## LOC100279332 (Aminomethyltransferase) in Zea mays

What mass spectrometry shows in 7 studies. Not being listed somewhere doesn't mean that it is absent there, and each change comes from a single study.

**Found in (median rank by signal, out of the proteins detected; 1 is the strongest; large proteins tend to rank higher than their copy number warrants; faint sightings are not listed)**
* leaf  rank 320 of 1500 (3 studies, 260 to 470)
* root  rank 570 of 990 (3 studies, 140 to 960)
* root (Zea mays with Herbaspirillum seropedicae)  rank 690 of 1000 (1 study)

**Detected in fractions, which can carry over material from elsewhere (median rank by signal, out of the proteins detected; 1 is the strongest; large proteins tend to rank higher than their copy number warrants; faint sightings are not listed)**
* leaf, depleted of abundant proteins  rank 430 of 2100 (1 study)

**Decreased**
* RuBisCO-depleted leaf extracts of maize inbred B73; drought (10 days) vs well-watered, in inbred B73: 2x (n=3)